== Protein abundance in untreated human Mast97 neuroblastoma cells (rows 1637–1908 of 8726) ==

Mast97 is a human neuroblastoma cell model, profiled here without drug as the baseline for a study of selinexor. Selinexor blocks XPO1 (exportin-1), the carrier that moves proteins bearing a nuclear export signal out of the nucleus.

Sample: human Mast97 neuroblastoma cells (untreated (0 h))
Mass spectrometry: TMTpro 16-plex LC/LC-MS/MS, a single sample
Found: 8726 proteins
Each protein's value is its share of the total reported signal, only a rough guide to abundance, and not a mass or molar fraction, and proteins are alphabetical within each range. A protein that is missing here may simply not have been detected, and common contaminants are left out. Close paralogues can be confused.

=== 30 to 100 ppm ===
Tyrosine-protein kinase receptor (A0A075EKM8); ATP-binding cassette sub-family A member 2 (ABCA2) [Q9BZC7]; Acetyl-CoA carboxylase 1 (ACACA) [Q13085]; Golgi resident protein GCP60 (ACBD3) [Q9H3P7]; Long-chain-fatty-acid--CoA ligase 1 (ACSL1) [P33121]; Aldehyde dehydrogenase family 3 member A2 (ALDH3A2) [P51648]; Succinate-semialdehyde dehydrogenase, mitochondrial (ALDH5A1) [P51649]; AMP deaminase 2 (AMPD2) [Q01433]; Ankyrin repeat and KH domain-containing protein 1 (ANKHD1) [Q8IWZ3]; AP-2 complex subunit mu (AP2M1) [Q96CW1]; Brefeldin A-inhibited guanine nucleotide-exchange protein 3 (ARFGEF3) [Q5TH69]; Rho GTPase-activating protein 35 (ARHGAP35) [Q9NRY4]; AT-rich interactive domain-containing protein 1A (ARID1A) [O14497]; Beta-arrestin-1 (ARRB1) [P49407]; Splicing regulator ARVCF (ARVCF) [O00192]; Arsenite methyltransferase (AS3MT) [Q9HBK9]; Copper transport protein ATOX1 (ATOX1) [O00244]; Sodium/potassium-transporting ATPase subunit beta-1 (ATP1B1) [P05026]; Plasma membrane calcium-transporting ATPase 1 (ATP2B1) [P20020]; ATP synthase peripheral stalk subunit b, mitochondrial (ATP5PB) [P24539].
V-type proton ATPase subunit C 1 (ATP6V1C1) [P21283]; V-type proton ATPase subunit F (ATP6V1F) [Q16864]; cDNA FLJ58446, highly similar to Nicotinate-nucleotide pyrophosphorylase (carboxylating) (B4DDH4); cDNA FLJ59702, highly similar to NADPH--cytochrome P450 reductase (B4DJI8); cDNA FLJ51007, highly similar to DnaJ homolog subfamily B member 6 (B4DNN5); cDNA FLJ54218, highly similar to Acidic leucine-rich nuclear phosphoprotein 32 family member E (B4E0D5); cDNA FLJ56561 (B4E2S3); Calmodulin-regulated spectrin-associated protein 2 (CAMSAP2) [Q08AD1]; F-actin-uncapping protein LRRC16A (CARMIL1) [Q5VZK9]; Coiled-coil domain-containing protein 66 (CCDC66) [A2RUB6]; Serine/threonine-protein kinase MRCK beta (CDC42BPB) [Q9Y5S2]; CCAAT/enhancer-binding protein zeta (CEBPZ) [Q03701]; Centrin-2 (CETN2) [P41208]; Chromodomain-helicase-DNA-binding protein 5 (CHD5) [Q8TDI0]; Serine/threonine-protein kinase Chk1 (CHEK1) [O14757]; Charged multivesicular body protein 1a (CHMP1A) [Q9HD42]; ATP-dependent clpX-like chaperone, mitochondrial (CLPX) [O76031]; CB1 cannabinoid receptor-interacting protein 1 (CNRIP1) [Q96F85]; COMM domain-containing protein 8 (COMMD8) [Q9NX08]; Coatomer subunit beta (COPB1) [P53618].
COP9 signalosome complex subunit 2 (COPS2) [P61201]; Cytochrome c oxidase subunit 2 (COX2) [H9STE0]; Cytochrome c oxidase subunit 6C (COX6C) [P09669]; Cytochrome c oxidase subunit 7C, mitochondrial (COX7C) [P15954]; Cytoplasmic polyadenylation element-binding protein 2 (CPEB2) [Q7Z5Q1]; Cleavage and polyadenylation specificity factor subunit 1 (CPSF1) [Q10570]; Tyrosine-protein kinase CSK (CSK) [P41240]; CTD small phosphatase-like protein 2 (CTDSPL2) [Q05D32]; Copper homeostasis protein cutC homolog (CUTC) [Q9NTM9]; CWF19-like protein 1 (CWF19L1) [Q69YN2]; NADH-cytochrome b5 reductase 3 (CYB5R3) [P00387]; DDB1- and CUL4-associated factor 7 (DCAF7) [P61962]; Deoxycytidine kinase (DCK) [P27707]; L-xylulose reductase (DCXR) [Q7Z4W1]; Probable ATP-dependent RNA helicase DDX41 (DDX41) [Q9UJV9]; Probable ATP-dependent RNA helicase DDX6 (DDX6) [P26196]; Disks large-associated protein 4 (DLGAP4) [Q9Y2H0]; DnaJ homolog subfamily B member 6 (DNAJB6) [O75190]; DnaJ homolog subfamily C member 11 (DNAJC11) [Q9NVH1]; Mitochondrial import inner membrane translocase subunit TIM14 (DNAJC19) [Q96DA6].
Dynamin-1 (DNM1) [Q05193]; Diphthine methyl ester synthase (DPH5) [Q9H2P9]; Developmentally-regulated GTP-binding protein 1 (DRG1) [Q9Y295]; Developmentally-regulated GTP-binding protein 2 (DRG2) [P55039]; Enoyl-CoA delta isomerase 1, mitochondrial (ECI1) [P42126]; 2-phospho-D-glycerate hydro-lyase (EDARADD) [L0R849]; Selenocysteine-specific elongation factor (EEFSEC) [P57772]; Eukaryotic translation initiation factor 4E (EIF4E) [P06730]; Eukaryotic translation initiation factor 4 gamma 3 (EIF4G3) [A0A0A0MSA7]; Eukaryotic translation initiation factor 5 (EIF5) [P55010]; Eukaryotic translation initiation factor 6 (EIF6) [P56537]; Enolase-phosphatase E1 (ENOPH1) [Q9UHY7]; Transcription and mRNA export factor ENY2 (ENY2) [Q9NPA8]; Endoplasmic reticulum-Golgi intermediate compartment protein 3 (ERGIC3) [Q9Y282]; Endoplasmic reticulum resident protein 29 (ERP29) [P30040]; Exocyst complex component 2 (EXOC2) [Q96KP1]; Exosome complex component 10 (EXOSC10) [Q01780]; Acyl-CoA 6-desaturase (FADS2) [O95864]; Protein FAM136A (FAM136A) [Q96C01]; Fanconi anemia group D2 protein (FANCD2) [Q9BXW9].
Farnesyl pyrophosphate synthase (FDPS) [P14324]; FAD synthase (FLAD1) [Q8NFF5]; Protein FMC1 homolog (FMC1) [Q96HJ9]; Formin-like protein 2 (FMNL2) [Q96PY5]; Forkhead box protein K1 (FOXK1) [P85037]; Forkhead box protein K2 (FOXK2) [Q01167]; Galanin peptides (GAL) [P22466]; Transcriptional repressor p66-alpha (GATAD2A) [Q86YP4]; Glycerol-3-phosphate dehydrogenase 1-like protein (GPD1L) [Q8N335]; G-protein-signaling modulator 1 (GPSM1) [Q86YR5]; Alanine aminotransferase 2 (GPT2) [Q8TD30]; Glutathione peroxidase 7 (GPX7) [Q96SL4]; Glyoxylate reductase/hydroxypyruvate reductase (GRHPR) [Q9UBQ7]; Glutamate-rich WD repeat-containing protein 1 (GRWD1) [Q9BQ67]; General transcription factor 3C polypeptide 1 (GTF3C1) [Q12789]; Highly divergent homeobox (HDX) [Q7Z353]; Beta-hexosaminidase subunit beta (HEXB) [P07686]; Protein HGH1 homolog (HGH1) [Q9BTY7]; Huntingtin-interacting protein 1 (HIP1) [O00291]; Signal peptide peptidase (HM13) [Q8TCT9].
Heme oxygenase 2 (HMOX2) [P30519]; Hypoxanthine-guanine phosphoribosyltransferase (HPRT1) [P00492]; 3-keto-steroid reductase/17-beta-hydroxysteroid dehydrogenase 7 (HSD17B7) [P56937]; Inactive hydroxysteroid dehydrogenase-like protein 1 (HSDL1) [Q3SXM5]; Isoleucine--tRNA ligase, mitochondrial (IARS2) [Q9NSE4]; Insulin-degrading enzyme (IDE) [P14735]; Scaffold protein ILK (ILK) [Q13418]; Inositol monophosphatase 1 (IMPA1) [P29218]; Jupiter microtubule associated homolog 2 (JPT2) [Q9H910]; PCAF_N domain-containing protein (K7ERQ8); KIAA0415 gene product (KIAA0415) [A4D1Z4]; Kinesin-like protein KIF3B (KIF3B) [O15066]; Kinesin-like protein KIFC1 (KIFC1) [Q9BW19]; Neural cell adhesion molecule L1 (L1CAM) [P32004]; Leucine--tRNA ligase, mitochondrial (LARS2) [Q15031]; Delta(14)-sterol reductase LBR (LBR) [Q14739]; DNA ligase 1 (LIG1) [P18858]; DNA ligase 4 (LIG4) [P49917]; Lipase maturation factor 2 (LMF2) [Q9BU23]; Lysophosphatidylcholine acyltransferase 1 (LPCAT1) [Q8NF37].
U6 snRNA-associated Sm-like protein LSm3 (LSM3) [P62310]; U6 snRNA-associated Sm-like protein LSm8 (LSM8) [O95777]; Melanoma-associated antigen D1 (MAGED1) [Q9Y5V3]; Dolichyl-diphosphooligosaccharide--protein glycosyltransferase subunit MAGT1 (MAGT1) [Q9H0U3]; Microtubule-associated protein RP/EB family member 3 (MAPRE3) [Q9UPY8]; Mediator of DNA damage checkpoint protein 1 (MDC1) [Q14676]; NAD-dependent malic enzyme, mitochondrial (ME2) [P23368]; Glutathione S-transferase 3, mitochondrial (MGST3) [O14880]; Mortality factor 4-like protein 1 (MORF4L1) [Q9UBU8]; Double-strand break repair protein MRE11 (MRE11) [P49959]; Large ribosomal subunit protein uL13m (MRPL13) [Q9BYD1]; Large ribosomal subunit protein bL20m (MRPL20) [Q9BYC9]; Large ribosomal subunit protein uL4m (MRPL4) [Q9BYD3]; Large ribosomal subunit protein mL44 (MRPL44) [Q9H9J2]; Large ribosomal subunit protein mL48 (MRPL48) [Q96GC5]; Small ribosomal subunit protein mS23 (MRPS23) [Q9Y3D9]; Small ribosomal subunit protein mS31 (MRPS31) [Q92665]; Small ribosomal subunit protein mS34 (MRPS34) [P82930]; Microtubule cross-linking factor 3 (MTCL3) [Q5TF21]; Metaxin-1 (MTX1) [Q13505].
Metaxin-3 (MTX3) [Q5HYI7]; N-alpha-acetyltransferase 25, NatB auxiliary subunit (NAA25) [Q14CX7]; Condensin complex subunit 1 (NCAPD2) [Q15021]; Condensin complex subunit 2 (NCAPH) [Q15003]; Nuclear receptor coactivator 5 (NCOA5) [Q9HCD5]; NADH dehydrogenase [ubiquinone] flavoprotein 1, mitochondrial (NDUFV1) [P49821]; MKI67 FHA domain-interacting nucleolar phosphoprotein (NIFK) [Q9BYG3]; Nucleolar complex protein 2 homolog (NOC2L) [Q9Y3T9]; Nucleolar protein 10 (NOL10) [Q9BSC4]; Nuclear pore membrane glycoprotein 210 (NUP210) [Q8TEM1]; Nuclear transport factor 2 (NUTF2) [P61970]; OCIA domain-containing protein 1 (OCIAD1) [Q9NX40]; Prolyl 3-hydroxylase OGFOD1 (OGFOD1) [Q8N543]; Oxidase (Cytochrome c) assembly 1-like (OXA1L) [Q2M1J6]; Serine/threonine-protein kinase OSR1 (OXSR1) [O95747]; Protein PAXX (PAXX) [Q9BUH6]; Protein PBDC1 (PBDC1) [Q9BVG4]; Pyruvate carboxylase, mitochondrial (PC) [P11498]; Prenylcysteine oxidase 1 (PCYOX1) [Q9UHG3]; Phosducin-like protein (PDCL) [Q13371].
3',5'-cyclic-AMP phosphodiesterase 4B (PDE4B) [Q07343]; Phosphoacetylglucosamine mutase (PGM3) [O95394]; PHD finger protein 21A (PHF21A) [Q96BD5]; Paired mesoderm homeobox protein 2A (PHOX2A) [O14813]; 1-phosphatidylinositol 4,5-bisphosphate phosphodiesterase beta-4 (PLCB4) [Q15147]; 5'-3' exonuclease PLD3 (PLD3) [Q8IV08]; Polyribonucleotide nucleotidyltransferase 1, mitochondrial (PNPT1) [Q8TCS8]; Protein phosphatase 1 regulatory subunit 7 (PPP1R7) [Q15435]; DNA primase small subunit (PRIM1) [P49642]; cAMP-dependent protein kinase type I-alpha regulatory subunit (PRKAR1A) [P10644]; Mitochondrial ribonuclease P catalytic subunit (PRORP) [O15091]; Phosphoribosyltransferase domain-containing protein 1 (PRTFDC1) [Q9NRG1]; 26S proteasome non-ATPase regulatory subunit 11 (PSMD11) [O00231]; PSME3-interacting protein (PSME3IP1) [Q9GZU8]; Pumilio homolog 3 (PUM3) [Q15397]; Pseudouridylate synthase 1 homolog (PUS1) [Q9Y606]; Glutathione S-transferase (Q59EJ5); cDNA FLJ46889 fis, clone UTERU3017995, highly similar to Homo sapiens likely ortholog of rat p47 (p47) (Q6ZQU3); Queuosine 5'-phosphate N-glycosylase/hydrolase (QNG1) [Q5T6V5]; Nicotinate-nucleotide pyrophosphorylase [carboxylating] (QPRT) [Q15274].
Ras-related protein Rab-5C (RAB5C) [P51148]; Rac GTPase-activating protein 1 (RACGAP1) [Q9H0H5]; Double-strand-break repair protein rad21 homolog (RAD21) [O60216]; mRNA export factor RAE1 (RAE1) [P78406]; RNA binding protein fox-1 homolog 2 (RBFOX2) [O43251]; RNA binding protein fox-1 homolog 3 (RBFOX3) [A6NFN3]; RNA-binding protein 12B (RBM12B) [Q8IXT5]; RNA-binding protein 15 (RBM15) [Q96T37]; Putative RNA-binding protein 15B (RBM15B) [Q8NDT2]; RNA-binding motif protein, X-linked-like-3 (RBMXL3) [Q8N7X1]; Retinol-binding protein 1 (RBP1) [P09455]; REST corepressor 2 (RCOR2) [Q8IZ40]; Retinol dehydrogenase 11 (RDH11) [Q8TC12]; Replication factor C subunit 3 (RFC3) [P40938]; Ribosomal oxygenase 2 (RIOX2) [Q8IUF8]; E3 ubiquitin-protein ligase BRE1B (RNF40) [O75150]; RNA polymerase II-associated protein 3 (RPAP3) [Q9H6T3]; Large ribosomal subunit protein uL24 (RPL26) [P61254]; Large ribosomal subunit protein eL43 (RPL37A) [P61513]; Regulation of nuclear pre-mRNA domain-containing protein 1B (RPRD1B) [Q9NQG5].
Small ribosomal subunit protein eS21 (RPS21) [P63220]; Ras suppressor protein 1 (RSU1) [Q15404]; RUN and FYVE domain-containing protein 1 (RUFY1) [Q96T51]; Lysosome membrane protein 2 (SCARB2) [Q14108]; Sterol carrier protein 2 (SCP2) [P22307]; Protein scribble homolog (SCRIB) [Q14160]; 45 kDa calcium-binding protein (SDF4) [Q9BRK5]; Selenoprotein F (SELENOF) [O60613]; Septin-5 (SEPTIN5) [Q99719]; Histone-lysine N-methyltransferase SETD2 (SETD2) [Q9BYW2]; Adapter SH3BGRL (SH3BGRL) [O75368]; Endophilin-B1 (SH3GLB1) [Q9Y371]; NAD-dependent protein deacetylase sirtuin-1 (SIRT1) [Q96EB6]; Superkiller complex protein 2 (SKIC2) [Q15477]; Superkiller complex protein 8 (SKIC8) [Q9GZS3]; Histone RNA hairpin-binding protein (SLBP) [Q14493]; Tricarboxylate transport protein, mitochondrial (SLC25A1) [P53007]; Mitochondrial glutamate carrier 1 (SLC25A22) [Q9H936]; Solute carrier family 2, facilitated glucose transporter member 1 (SLC2A1) [P11166]; Proton-coupled zinc antiporter SLC30A9, mitochondrial (SLC30A9) [Q6PML9].
Zinc transporter ZIP6 (SLC39A6) [Q13433]; Stromal membrane-associated protein 1 (SMAP1) [Q8IYB5]; Vacuolar-sorting protein SNF8 (SNF8) [Q96H20]; U2 small nuclear ribonucleoprotein A' (SNRPA1) [P09661]; Sorting nexin-27 (SNX27) [Q96L92]; Signal peptidase complex subunit 3 (SPCS3) [P61009]; Signal recognition particle subunit SRP54 (SRP54) [P61011]; Translocon-associated protein subunit gamma (SSR3) [Q9UNL2]; STING ER exit protein (STEEP1) [Q9H5V9]; Succinate--CoA ligase [ADP/GDP-forming] subunit alpha, mitochondrial (SUCLG1) [P53597]; Transcription elongation factor SPT6 (SUPT6H) [Q7KZ85]; Synapse-associated protein 1 (SYAP1) [Q96A49]; Synapsin-1 (SYN1) [P17600]; Transgelin-2 (TAGLN2) [P37802]; Threonine--tRNA ligase, mitochondrial (TARS2) [Q9BW92]; Tubulin-folding cofactor B (TBCB) [Q99426]; TRPM8 channel-associated factor 1 (TCAF1) [Q9Y4C2]; Transcription factor 4 (TCF4) [P15884]; Tudor and KH domain-containing protein (TDRKH) [Q9Y2W6]; Teneurin-4 (TENM4) [Q6N022].
Alpha-globin transcription factor CP2 (TFCP2) [Q12800]; Tuftelin-interacting protein 11 (TFIP11) [Q9UBB9]; THO complex subunit 7 (THOC7) [Q6I9Y2]; Mitochondrial import inner membrane translocase subunit Tim9 (TIMM9) [Q9Y5J7]; Tight junction protein 1 (TJP1) [Q07157]; Tight junction protein 2 (TJP2) [Q9UDY2]; Transducin-like enhancer protein 1 (TLE1) [Q04724]; Transducin-like enhancer protein 3 (TLE3) [H0YKT5]; Transmembrane 9 superfamily member 2 (TM9SF2) [Q99805]; Transportin-3 (TNPO3) [Q9Y5L0]; Trafficking protein particle complex subunit 8 (TRAPPC8) [Q9Y2L5]; Tubulin--tyrosine ligase-like protein 12 (TTLL12) [Q14166]; Thioredoxin reductase 1, cytoplasmic (TXNRD1) [Q16881]; Ubiquitin-like modifier-activating enzyme 6 (UBA6) [A0AVT1]; Ubiquitin-conjugating enzyme E2 H (UBE2H) [P62256]; Ubiquitin-conjugating enzyme E2 Q1 (UBE2Q1) [Q7Z7E8]; Ubiquitin conjugation factor E4 B (UBE4B) [O95155]; Ubiquilin-2 (UBQLN2) [Q9UHD9]; UBX domain-containing protein 7 (UBXN7) [O94888]; Homo sapiens ribosomal protein, large, P0 pseudogene 2 (RPLP0P2), non-coding RNA. (uc001nrz.1).
Homo sapiens coiled-coil domain containing 168 (CCDC168), mRNA. (uc001vpm.3); Unconventional prefoldin RPB5 interactor 1 (URI1) [O94763]; General vesicular transport factor p115 (USO1) [O60763]; Ubiquitin carboxyl-terminal hydrolase 7 (USP7) [Q93009]; U3 small nucleolar RNA-associated protein 18 homolog (UTP18) [Q9Y5J1]; WW domain-binding protein 2 (WBP2) [Q969T9]; WD repeat-containing protein 43 (WDR43) [Q15061]; HCG15392, isoform CRA_b (WUGSC) [O95014]; Pre-mRNA-splicing factor SYF1 (XAB2) [Q9HCS7]; Tyrosine--tRNA ligase, mitochondrial (YARS2) [Q9Y2Z4]; Zinc finger CCCH domain-containing protein 13 (ZC3H13) [Q5T200]; Zinc finger RNA-binding protein (ZFR) [Q96KR1].